**Staphylococcus aureus ftsH ATP-dependent zinc metalloprotease FtsH [A0A0H2XGW5]**

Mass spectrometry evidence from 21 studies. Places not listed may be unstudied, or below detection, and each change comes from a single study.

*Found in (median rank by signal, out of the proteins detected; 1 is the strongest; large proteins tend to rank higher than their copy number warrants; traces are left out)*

• cultured cells	no. 180 of 1300 (18 studies, middle half 110 to 250)

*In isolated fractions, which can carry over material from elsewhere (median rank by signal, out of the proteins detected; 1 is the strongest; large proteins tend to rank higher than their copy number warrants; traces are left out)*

• cultured cells, cytoplasm	no. 25 of 730 (1 study)
• cultured cells, cell surface	no. 120 of 660 (2 studies, 47 to 200)
• cultured cells, culture medium	no. 150 of 950 (2 studies, 61 to 240)

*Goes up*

• secreted proteins (TCA-precipitated culture supernatant) of Staphylococcus aureus USA300 LAC grown in TSB for 5 h; xdrA mutant vs wild type, mid-exponential phase (5 h): 1.6-fold (n=3)
• Staphylococcus aureus USA300 Lac (JE2) cells; 6 µM L15 (5 h) vs DMSO: 1.6-fold (n=4)
• Staphylococcus aureus JE2 (MRSA) cultures grown on agar; growth on bovine serum vs growth on BHI: 3.7-fold (n=5)
• Staphylococcus aureus JE2 (MRSA) cultures grown on agar; growth in milk vs growth on BHI: 2-fold (n=5)

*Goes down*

• cells of Staphylococcus aureus USA300 LAC grown in TSB; 16 h vs 3 h of growth: 1.6-fold (n=4)
• secreted proteins from Staphylococcus aureus USA300 LAC cultures grown in TSB; 16 h vs 3 h of growth: 1.8-fold (n=4)
• Staphylococcus aureus JE2 (MRSA) cultures grown on agar; growth in milk vs growth on bovine serum: 1.7-fold (n=5)